== CHID1 – Glyco_18 domain-containing protein in Gallus gallus ==

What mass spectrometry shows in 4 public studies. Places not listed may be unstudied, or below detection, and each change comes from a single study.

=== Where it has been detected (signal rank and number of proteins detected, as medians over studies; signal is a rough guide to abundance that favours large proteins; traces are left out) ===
* liver	rank 3200 of 5300 (1 study)
* brain	rank 4200 of 6300 (1 study)

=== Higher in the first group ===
* chondrogenic micromass cultures from chicken embryonic limb bud chondroprogenitor cells | day 15 vs day 1 of chondrogenic culture | 5.4x (n=3)
* chondrogenic micromass cultures from chicken embryonic limb bud chondroprogenitor cells | day 6 vs day 1 of chondrogenic culture | 4.7x (n=3)

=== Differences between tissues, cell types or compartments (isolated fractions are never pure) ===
* Gallus gallus embryo cells | migrasomes (collagen) vs cell body | 2.6x higher (n=3)
* Gallus gallus embryo cells | migrasomes (trypsin) vs cell body | 2.2x higher (n=2)